# rcs-1 RING-type domain-containing protein in Caenorhabditis elegans

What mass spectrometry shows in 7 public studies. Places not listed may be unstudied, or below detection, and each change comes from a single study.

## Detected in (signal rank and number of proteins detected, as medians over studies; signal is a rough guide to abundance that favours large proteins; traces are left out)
intestine [no. 1400 of 2100 (1 study)]
whole organism [no. 2800 of 5100 (2 studies, 2800 to 2900)]
whole animal [no. 3200 of 5500 (2 studies, 3100 to 3300)]
young adult [no. 3100 of 4900 (1 study)]

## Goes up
day 6 vs day 0, wild type [insoluble protein aggregates from Caenorhabditis elegans]: 2.3x (n=3)

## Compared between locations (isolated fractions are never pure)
gonad vs intestine, single-worm tissue [Caenorhabditis elegans]: 12x lower (n=6)
gonad vs intestine, tissue pooled from five worms [Caenorhabditis elegans]: 10x lower (n=4)